rplO (Large ribosomal subunit protein uL15), Akkermansia muciniphila

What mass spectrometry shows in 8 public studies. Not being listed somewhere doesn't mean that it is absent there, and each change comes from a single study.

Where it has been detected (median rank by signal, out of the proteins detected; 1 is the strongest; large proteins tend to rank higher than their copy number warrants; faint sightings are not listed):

  cultured cells: rank 38 of 1400 (6 studies, 12 to 160)
  feces (Mus musculus with Bacteroides caecimuris with Akkermansia muciniphila): rank 1300 of 3900 (1 study)

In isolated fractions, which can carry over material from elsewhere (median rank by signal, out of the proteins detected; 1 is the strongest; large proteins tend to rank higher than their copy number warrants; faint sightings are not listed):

  cultured cells, extracellular vesicles: rank 58 of 1400 (2 studies, 38 to 77)
  cultured cells, EV-free supernatant: rank 120 of 1000 (1 study)

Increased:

  added Akkermansia muciniphila vs Bacteroides caecimuris alone, in control mice, in feces of gnotobiotic mice colonized with Bacteroides caecimuris: quantified only in wild type, +Akkermansia (n=6)
  added Akkermansia muciniphila vs Bacteroides caecimuris alone, in Hsp60-deleted mice, in feces of gnotobiotic mice colonized with Bacteroides caecimuris: quantified only in Hsp60 deletion, +Akkermansia (n=6)